**Bos taurus CARM1 Histone-arginine methyltransferase CARM1**

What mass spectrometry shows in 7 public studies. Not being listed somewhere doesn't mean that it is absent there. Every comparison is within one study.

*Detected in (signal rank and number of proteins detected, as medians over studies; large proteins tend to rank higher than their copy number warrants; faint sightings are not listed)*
- blastocyst	rank 1100 of 2300 (1 study)
- arcuate nucleus	rank 1900 of 4300 (1 study)
- submandibular gland	rank 2000 of 3100 (1 study)
- myoblasts	rank 2500 of 4800 (1 study)
- anterior pituitary	rank 2300 of 3800 (1 study)
- testis	rank 2800 of 4400 (1 study)
- kidney	rank 3400 of 5200 (1 study)